S100A8 (Protein S100-A8) in Bos taurus [P28782]

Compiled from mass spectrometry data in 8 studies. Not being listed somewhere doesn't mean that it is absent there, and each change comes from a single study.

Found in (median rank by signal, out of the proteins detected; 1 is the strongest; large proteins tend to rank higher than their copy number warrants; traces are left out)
milk somatic cells	no. 60 of 1500 (1 study)
milk	no. 36 of 410 (1 study)
rumen wall	no. 64 of 560 (1 study)
rumen epithelium	no. 220 of 3000 (1 study)
milk (Bos mutus with Bos taurus)	no. 110 of 410 (1 study)
liver	no. 460 of 720 (1 study)
corpus luteum	no. 1100 of 1700 (1 study)
sperm	no. 1200 of 1700 (1 study)

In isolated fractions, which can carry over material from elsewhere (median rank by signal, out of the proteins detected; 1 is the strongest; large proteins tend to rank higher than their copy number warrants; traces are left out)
fetal bovine serum, small extracellular vesicles	no. 110 of 800 (1 study)
uterine fluid, extracellular vesicles	no. 560 of 2100 (1 study)

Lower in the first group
heat inactivation after EV depletion vs no heat inactivation — small extracellular vesicles isolated by ultracentrifugation from foetal bovine serum — 13-fold (n=3)
heat inactivation after EV depletion vs heat inactivation before EV depletion — small extracellular vesicles isolated by ultracentrifugation from foetal bovine serum — 7.8-fold (n=3)